**Mus musculus Trnp1, TMF-regulated nuclear protein 1**

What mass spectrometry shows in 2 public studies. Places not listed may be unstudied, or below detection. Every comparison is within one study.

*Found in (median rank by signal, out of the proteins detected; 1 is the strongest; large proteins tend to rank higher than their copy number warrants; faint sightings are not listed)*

- retina [no. 5300 of 7700 (1 study)]

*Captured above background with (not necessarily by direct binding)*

- FLAG-Trnp1 pull-down vs untagged Trnp1 control [anti-FLAG pull-downs from nuclear extracts of mouse P19 cells expressing Trnp1]: 120× (n=3)
- FLAG-delta1-16 Trnp1 pull-down vs untagged delta1-16 Trnp1 control [anti-FLAG pull-downs from nuclear extracts of mouse P19 cells expressing Trnp1 lacking amino acids 1-16]: 42× (n=3)